**Proteins photo-crosslinked by an Ap4A probe versus bead-only background in Escherichia coli lysate**

Diadenosine tetraphosphate (Ap4A) is a nucleotide whose levels rise under stress and which is thought to act as an alarmone. Lysate from E. coli grown to late exponential phase was incubated with a non-hydrolysable Ap4A analog carrying a diazirine photo-crosslinker and a desthiobiotin tag, then irradiated with UV so that nearby proteins become covalently attached. Labeled proteins were captured on streptavidin beads, washed stringently, eluted with biotin and compared with pull-downs that used beads alone without any probe.

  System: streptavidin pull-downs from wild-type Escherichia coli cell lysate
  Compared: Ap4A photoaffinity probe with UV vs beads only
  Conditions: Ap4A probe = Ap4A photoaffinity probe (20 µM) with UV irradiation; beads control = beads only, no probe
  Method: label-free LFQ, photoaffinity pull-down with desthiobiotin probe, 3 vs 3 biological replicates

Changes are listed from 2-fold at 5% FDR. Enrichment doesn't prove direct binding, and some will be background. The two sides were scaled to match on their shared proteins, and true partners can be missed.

Of 185 proteins tested, 30 were enriched.

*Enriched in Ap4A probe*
  folD – Bifunctional protein FolD; 290×, 3/3 agree, q=0.001
  acs – Acetyl-coenzyme A synthetase; 130×, 3/3 agree, q=0.001
  kdgK – 2-dehydro-3-deoxygluconokinase; 72×, 3/3 agree, q=0.008
  thrS – Threonine--tRNA ligase; 69×, 2/2 agree, q=0.001
  nagB – Glucosamine-6-phosphate deaminase; 56×, 3/3 agree, q=0.001
  guaA – GMP synthase [glutamine-hydrolyzing]; 47×, 3/3 agree, q=0.01
  pepN – Aminopeptidase N; 45×, 3/3 agree, q=0.03
  tdh – L-threonine 3-dehydrogenase; 43×, 3/3 agree, q=0.001
  deoB – Phosphopentomutase; 33×, 3/3 agree, q=0.002
  maeB – NADP-dependent malic enzyme; 30×, 3/3 agree, q=0.001
  gcvT – Aminomethyltransferase; 24×, 3/3 agree, q=0.006
  pepQ – Xaa-Pro dipeptidase; 19×, 3/3 agree, q=0.003
  pgk – Phosphoglycerate kinase; 17×, 3/3 agree, q=0.002
  deoD – Purine nucleoside phosphorylase DeoD-type; 16×, 3/3 agree, q=0.002
  mdh – Malate dehydrogenase; 13×, 3/3 agree, q=0.002
  sucB – Dihydrolipoyllysine-residue succinyltransferase component of 2-oxoglutarate dehydrogenase complex; 11×, 3/3 agree, q=0.01
  cysK – Cysteine synthase A; 9.8×, 3/3 agree, q=0.003
  curA – NADPH-dependent curcumin reductase; 9.5×, 3/3 agree, q=0.01
  pykA – Pyruvate kinase II; 9.2×, 2/2 agree, q=0.02
  hldE – Bifunctional protein HldE; 9.1×, 2/2 agree, q=0.01
  tnaA – Tryptophanase; 8.7×, 3/3 agree, q=0.004
  ftnA – Bacterial non-heme ferritin; 8.6×, 3/3 agree, q=0.006
  glnA – Glutamine synthetase; 6.9×, 2/2 agree, q=0.004
  yqjD – Uncharacterized protein YqjD; 4.7×, 2/2 agree, q=0.03
  gatD – Galactitol 1-phosphate 5-dehydrogenase; 4.1×, 2/2 agree, q=0.05
  gnd – 6-phosphogluconate dehydrogenase, decarboxylating; 3.3×, 3/3 agree, q=0.03
  paaY – Phenylacetic acid degradation protein PaaY; 3.3×, 3/3 agree, q=0.04

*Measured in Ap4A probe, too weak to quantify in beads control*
  qorA – Quinone oxidoreductase 1; 3/3 replicates
  garR – 2-hydroxy-3-oxopropionate reductase; 3/3 replicates
  dcd – dCTP deaminase; 3/3 replicates

Many enriched proteins use ATP or other nucleotides as substrates, including acetyl-CoA synthetase, threonyl-tRNA synthetase, GMP synthase, phosphoglycerate kinase, pyruvate kinase II and 2-dehydro-3-deoxygluconokinase. Enrichment over beads alone shows capture by the probe but does not by itself separate specific Ap4A binders from proteins labeled nonspecifically; competition with unlabeled Ap4A is the stricter test.